Sodium/hydrogen exchanger 6 (NHX6) in Arabidopsis thaliana [Q8RWU6]

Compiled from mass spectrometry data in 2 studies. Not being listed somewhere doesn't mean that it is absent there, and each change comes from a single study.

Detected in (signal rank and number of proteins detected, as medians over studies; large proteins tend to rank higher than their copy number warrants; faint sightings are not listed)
seed — rank 4900 of 7800 (1 study)

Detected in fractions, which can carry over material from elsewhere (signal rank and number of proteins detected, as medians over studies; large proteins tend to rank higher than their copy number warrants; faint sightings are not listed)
seed, monosomes — rank 1200 of 6300 (1 study)

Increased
seeds of Arabidopsis thaliana accession Cvi-0 vs seeds of Arabidopsis thaliana accession Col-0; Cvi-0 vs Col-0, imbibed seeds, monosomal fraction: 4.5× (n=3)
seeds of Arabidopsis thaliana accession Cvi-0 vs seeds of Arabidopsis thaliana accession Col-0; Cvi-0 vs Col-0, imbibed seeds, polysomal fraction: 3.5× (n=3)